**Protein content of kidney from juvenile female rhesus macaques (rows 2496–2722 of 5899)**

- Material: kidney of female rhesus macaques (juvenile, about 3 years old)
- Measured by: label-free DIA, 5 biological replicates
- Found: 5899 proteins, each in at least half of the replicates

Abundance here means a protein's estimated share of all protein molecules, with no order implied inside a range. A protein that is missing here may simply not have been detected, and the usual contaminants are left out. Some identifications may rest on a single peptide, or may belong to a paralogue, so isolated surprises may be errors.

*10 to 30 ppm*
- A0A0H4LDP9 (Immunglobulin light chain variable region)
- A0A0H4LDT8 (Immunglobulin light chain variable region)
- A0A0H4LJN0 (Immunglobulin light chain variable region)
- A0A1D5Q082
- A0A1D5Q0D8
- A0A1D5Q2M3
- A0A1D5Q3F0
- A0A1D5Q3N7
- A0A1D5Q4F5
- A0A1D5Q4P4
- A0A1D5Q602
- A0A1D5Q622
- A0A1D5Q6N4
- A0A1D5Q9P4
- A0A1D5QA12
- A0A1D5QB80
- A0A1D5QBR1
- A0A1D5QDE4
- A0A1D5QEF1
- A0A1D5QKA9
- A0A1D5QMF5
- A0A1D5QMG6 (Ig-like domain-containing protein)
- A0A1D5QRK1
- A0A1D5QS34
- A0A1D5R074
- A0A1D5R1C2
- A0A1D5R1N5
- A0A1D5R1Y1
- A0A1D5R2C0
- A0A1D5R3J7
- A0A1D5R5X7
- A0A1D5R7H0
- A0A1D5RD87
- A0A1D5RL55
- AARS (Alanine--tRNA ligase)
- ABRACL (Costars family protein ABRACL)
- ABRAXAS2 (Abraxas 2, BRISC complex subunit)
- ADA2 (Adenosine deaminase 2)
- ADSL (Adenylosuccinate lyase)
- AEBP1 (Adipocyte enhancer-binding protein 1)
- AGTRAP (Angiotensin II receptor associated protein)
- ALG2 (Alpha-1,3/1,6-mannosyltransferase ALG2)
- ALG5 (Dolichyl-phosphate beta-glucosyltransferase)
- ALYREF (Aly/REF export factor)
- APOB (Apolipoprotein B-100)
- ARF3 (peptidylprolyl isomerase)
- ARFIP1 (ADP ribosylation factor interacting protein 1)
- ARHGEF17 (Rho guanine nucleotide exchange factor 17)
- ATL3 (Atlastin GTPase 3)
- ATP1B3 (Sodium/potassium-transporting ATPase subunit beta)
- ATP2B1 (Calcium-transporting ATPase)
- BRK1 (Protein BRICK1)
- BZW2 (eIF5-mimic protein 1)
- C17orf61 (Transmembrane protein 256)
- C2 (Complement C2)
- C5 (Complement C5)
- CD38 (ADP-ribosyl cyclase/cyclic ADP-ribose hydrolase 1)
- CD74 (Ia antigen-associated invariant chain)
- CDK5RAP3 (CDK5 regulatory subunit-associated protein 3)
- CGNL1 (Cingulin-like protein 1)
- CHD4 (Chromodomain-helicase-DNA-binding protein 4)
- CHI3L1 (Chitinase-3-like protein 1)
- COCH (Cochlin)
- COMMD1 (COMM domain-containing protein 1)
- COMMD3 (COMM domain-containing protein 3)
- COMMD9 (COMM domain containing 9)
- COQ4 (Ubiquinone biosynthesis protein COQ4 homolog, mitochondrial)
- CORO1A (Coronin)
- CTBP1 (C-terminal-binding protein 1)
- CYP2C18 (unspecific monooxygenase)
- DCTN3 (Dynactin subunit 3)
- DDX46 (Probable ATP-dependent RNA helicase DDX46)
- DENND10 (DENN domain containing 10)
- DERA (Deoxyribose-phosphate aldolase)
- DNAJA1 (DnaJ homolog subfamily A member 1)
- DRG1 (Developmentally regulated GTP binding protein 1)
- DUT (Deoxyuridine 5'-triphosphate nucleotidohydrolase)
- EDF1 (Endothelial differentiation-related factor 1)
- EFHD1 (EF-hand domain family member D1)
- EGK_01782 (Chitotriosidase-1)
- EGK_03515 (Tyrosine--tRNA ligase)
- EGK_03648 (Letm1 RBD domain-containing protein)
- EGK_03771 (SAP domain-containing ribonucleoprotein)
- EGK_04008 (CCHC-type domain-containing protein)
- EGK_04130 (Thioredoxin reductase 1, cytoplasmic)
- EGK_04221 (Phospholipase B-like)
- EGK_04922 (Secreted phosphoprotein 24)
- EGK_06290 (RRM domain-containing protein)
- EGK_06963 (Trehalase)
- EGK_08023 (Sedoheptulokinase)
- EGK_09570 (Rho-associated protein kinase 1)
- EGK_10058 (G-protein coupled receptors family 1 profile domain-containing protein)
- EGK_10300 (Plasmalemma vesicle protein 1)
- EGK_10857 (L-fucose dehydrogenase)
- EGK_11079 (Isochorismatase-like domain-containing protein)
- EGK_12869 (GTP-binding protein REM 2)
- EGK_14532 (Sodium/phosphate cotransporter 1)
- EGK_14800 (High mobility group protein HMG-I/HMG-Y)
- EGK_16711 (Aminopeptidase)
- EGK_17064 (Sarcoglycan delta)
- EGK_18415 (Maleylacetoacetate isomerase)
- EGK_18575 (Eukaryotic translation initiation factor 5)
- EGK_18609 (Uridine diphosphate glucose pyrophosphatase NUDT14)
- EGK_18661 (Mammalian defensins domain-containing protein)
- EGK_18736 (Lipoprotein lipase)
- EGK_18884 (Ankyrin-1)
- EGK_21421 (Sec1 family domain-containing protein 1)
- EIF2B3 (Translation initiation factor eIF2B subunit gamma)
- ENPP1 (Ectonucleotide pyrophosphatase/phosphodiesterase family member 1)
- EPM2AIP1 (EPM2A interacting protein 1)
- ERGIC1 (Endoplasmic reticulum-Golgi intermediate compartment protein)
- EXOC7 (Exocyst complex component 7)
- F1D888 (Anti-quaternary epitope monoclonal antibody light chain)
- F6RJP2
- F6SEH5
- F6UQ65
- F6VD19
- F6W8L6
- F6WRE5
- F7B2E3
- F7CKN8
- F7DGV0
- F7GVN8
- F7HPF0
- FITM2 (Fat storage-inducing transmembrane protein 2)
- FOLH1B (glutamate carboxypeptidase II)
- FREM2 (FRAS1-related extracellular matrix protein 2)
- GADD45GIP1 (Large ribosomal subunit protein mL64)
- GCHFR (GTP cyclohydrolase 1 feedback regulatory protein)
- GET4 (Guided entry of tail-anchored proteins factor 4)
- GLOD5 (Glyoxalase domain-containing protein 5)
- H9ENV5
- H9FPF5
- HARS1 (Histidine--tRNA ligase, cytoplasmic)
- HDDC2 (HD domain containing 2)
- HIP1 (Huntingtin-interacting protein 1)
- HMOX1 (Heme oxygenase 1)
- I2CX00
- IDE (Insulin-degrading enzyme)
- KPNA1 (Importin subunit alpha)
- KRTCAP2 (Dolichyl-diphosphooligosaccharide--protein glycosyltransferase subunit KCP2)
- LOC114674453 (AAA+ ATPase domain-containing protein)
- Mamu-DRA1 (MHC class II antigen)
- MAPRE3 (Microtubule-associated protein RP/EB family member 3)
- MCAM (Cell surface glycoprotein MUC18)
- MICAL3 (F-actin monooxygenase)
- MOXD1 (DBH-like monooxygenase protein 1)
- MRPS11 (Small ribosomal subunit protein uS11m)
- MRPS25 (Small ribosomal subunit protein mS25)
- MRPS28 (Mitochondrial ribosomal protein S28)
- MSMO1 (C-4 methylsterol oxidase isoform 1)
- MYOF (Myoferlin)
- NAAA (N-acylethanolamine-hydrolyzing acid amidase)
- NAPG (Gamma-soluble NSF attachment protein)
- NCSTN (Nicastrin)
- NDUFAF4 (NADH dehydrogenase [ubiquinone] 1 alpha subcomplex assembly factor 4)
- NDUFB6 (NADH dehydrogenase [ubiquinone] 1 beta subcomplex subunit 6)
- NHLRC2 (NHL repeat-containing protein 2)
- NPLOC4 (Nuclear protein localization protein 4 homolog)
- NT5C (5'(3')-deoxyribonucleotidase, cytosolic type)
- NTPCR (Cancer-related nucleoside-triphosphatase)
- NUBP1 (Cytosolic Fe-S cluster assembly factor NUBP1)
- NUBPL (Iron-sulfur cluster transfer protein NUBPL)
- NUDC (Nuclear migration protein nudC)
- OMA1 (Tumor-associated calcium signal transducer 2)
- OSBP (Oxysterol-binding protein)
- OSGEP (N(6)-L-threonylcarbamoyladenine synthase)
- OVGP1 (Methylosome protein WDR77)
- PALM2AKAP2 (PALM2 and AKAP2 fusion)
- PARD6B (Par-6 family cell polarity regulator beta)
- PAWR (Pro-apoptotic WT1 regulator)
- PITPNA (Phosphatidylinositol transfer protein alpha isoform)
- PLGRKT (Plasminogen receptor with a C-terminal lysine)
- POLR2H (DNA-directed RNA polymerases I, II, and III subunit RPABC3)
- PPFIBP1 (PPFIA binding protein 1)
- PPL (Periplakin)
- PPOX (Protoporphyrinogen oxidase)
- PPP4C (Serine/threonine-protein phosphatase)
- PPT1 (Palmitoyl-protein thioesterase 1)
- PRPF40A (Pre-mRNA-processing factor 40 homolog A)
- PRX (Periaxin)
- PTPRF (Receptor-type tyrosine-protein phosphatase F)
- QNG1 (Queuosine 5'-phosphate N-glycosylase/hydrolase)
- RAB11FIP5 (Rab11 family-interacting protein 5)
- RAB8B (small monomeric GTPase)
- RAB9A (small monomeric GTPase)
- RABIF (Guanine nucleotide exchange factor MSS4)
- RCN1 (Reticulocalbin 1)
- RDH10 (Retinol dehydrogenase 10)
- RDH11 (NADP-retinol dehydrogenase)
- RPL8 (Large ribosomal subunit protein uL2)
- RPS6KA2 (Ribosomal protein S6 kinase)
- RPS6KA3 (Ribosomal protein S6 kinase)
- SAA4 (Serum amyloid A protein)
- SACM1L (Phosphatidylinositol-3-phosphatase SAC1)
- SDR39U1 (Epimerase family protein SDR39U1)
- SEC23IP (SEC23-interacting protein)
- SEPSECS (O-phosphoseryl-tRNA(Sec) selenium transferase)
- SLC16A4 (Solute carrier family 16 member 4)
- SLC17A5 (Sialin)
- SLC25A21 (Mitochondrial 2-oxodicarboxylate carrier)
- SLC25A46 (Mitochondrial outer membrane protein SLC25A46)
- SLC35F6 (Solute carrier family 35 member F6)
- SMAP1 (Succinate dehydrogenase complex assembly factor 4)
- SMYD5 (Protein-lysine N-trimethyltransferase SMYD5)
- SNX18 (Sorting nexin 18)
- SORBS1 (Sorbin and SH3 domain containing 1)
- SPRYD7 (SPRY domain-containing protein 7)
- SRRM1 (Serine and arginine repetitive matrix 1)
- STAR (U6 snRNA-associated Sm-like protein LSm1)
- STK24 (Serine/threonine-protein kinase 24)
- STXBP2 (Syntaxin binding protein 2)
- THNSL1 (Threonine synthase-like 1)
- TIMM22 (Mitochondrial import inner membrane translocase subunit TIM22)
- TINF2 (Magnesium-dependent phosphatase 1)
- TMEM65 (Transmembrane protein 65)
- TMEM9B (TMEM9 domain family member B)
- TMX1 (Thioredoxin-related transmembrane protein 1)
- TMX4 (Thioredoxin related transmembrane protein 4)
- TOP2B (DNA topoisomerase 2)
- TPRKB (EKC/KEOPS complex subunit TPRKB)
- UTRN (Utrophin)
- VAMP3 (Vesicle associated membrane protein 3)
- VPS16 (Vacuolar protein sorting-associated protein 16 homolog)
- VPS35L (VPS35 endosomal protein-sorting factor-like)
- YTHDC1 (YTH domain-containing family protein)
- ZNF514 (Small ribosomal subunit protein uS5m)